**Coiled-coil domain-containing protein 134 (Ccdc134), Rattus norvegicus**

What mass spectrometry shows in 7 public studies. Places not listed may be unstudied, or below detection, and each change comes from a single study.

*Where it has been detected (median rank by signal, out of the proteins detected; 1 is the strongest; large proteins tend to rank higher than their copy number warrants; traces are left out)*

  submandibular gland; #1700 of 4700 (1 study)
  NR8383 cells; #2900 of 6000 (1 study)
  bone marrow mesenchymal stromal cells; #3200 of 7300 (1 study)
  heart primordium; #3700 of 7200 (1 study)
  glomerulus; #4200 of 6200 (1 study)
  INS-1E cells; #5400 of 10000 (1 study)
  primitive heart tube; #4600 of 7100 (1 study)

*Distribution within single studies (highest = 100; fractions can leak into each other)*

  fractions of INS-1E cells: membranes 100, whole 38, nucleus 22

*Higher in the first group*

  pregnancy (day 18 of gestation) vs non-pregnant [liver of adult female Wistar rats]: 1.5× (n=7)

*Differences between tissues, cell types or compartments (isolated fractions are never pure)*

  membrane fraction vs total lysate [Rattus norvegicus INS-1E cells]: 2.1× higher (n=3)